## Ribokinase (rbsK) in Burkholderia cenocepacia

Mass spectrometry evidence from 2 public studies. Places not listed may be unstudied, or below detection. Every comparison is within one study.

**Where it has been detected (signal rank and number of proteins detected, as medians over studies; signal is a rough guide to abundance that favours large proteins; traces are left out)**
- cultured cells  rank 890 of 3200 (2 studies, 700 to 1100)

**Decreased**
- Burkholderia cenocepacia K56-2 whole cells grown in LB | pglL deletion vs wild type | 1.6-fold (n=5)
- Burkholderia cenocepacia K56-2 whole cells grown in LB | OGC deletion vs wild type | 1.6-fold (n=5)
- Burkholderia cenocepacia K56-2 whole cells grown in LB | pglL and OGC double deletion vs wild type | 1.5-fold (n=5)
- Burkholderia cenocepacia K56-2 cells | pglL deletion vs wild type | 1.6-fold (n=4)